**ycnB, Uncharacterized MFS-type transporter YcnB, Bacillus subtilis**

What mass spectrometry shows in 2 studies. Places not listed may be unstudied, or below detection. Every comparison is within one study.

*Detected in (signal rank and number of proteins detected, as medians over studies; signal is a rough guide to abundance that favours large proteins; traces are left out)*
- cultured cells — no. 1100 of 1600 (1 study)

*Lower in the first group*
- 3% ethanol (60 min) vs untreated, in stressosome deletion strain [Bacillus subtilis PY79 cells with clean deletion of rsbRA-rsbS and all other stressosome components]: quantified only in Deletion untreated (n=3)
- 3% ethanol (60 min) vs untreated, in rsbRA/rsbS stop-codon strain [Bacillus subtilis PY79 cells with stop codons in rsbRA and rsbS and deletion of other stressosome components]: quantified only in Stop untreated (n=3)
- 20 h vs 8 h of biofilm growth [pellicle biofilm of Bacillus subtilis NCIB 3610]: 2× (n=3)
- 32 h vs 8 h of biofilm growth [pellicle biofilm of Bacillus subtilis NCIB 3610]: quantified only in 8 h (n=3)